**At3g04190 – Germin-like protein subfamily 1 member 5 in Arabidopsis thaliana**

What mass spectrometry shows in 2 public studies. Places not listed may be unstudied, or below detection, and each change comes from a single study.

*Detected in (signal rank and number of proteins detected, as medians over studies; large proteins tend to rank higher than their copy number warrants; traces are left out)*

seed | rank 3900 of 7800 (1 study)

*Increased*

seeds of Arabidopsis thaliana accession Cvi-0 vs seeds of Arabidopsis thaliana accession Col-0 | Cvi-0 vs Col-0, imbibed seeds, polysomal fraction | 4.9× (n=3)

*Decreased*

seeds of Arabidopsis thaliana accession Cvi-0 | imbibed (48 h) vs after-ripened seeds, monosomal fraction | 3.7× (n=3)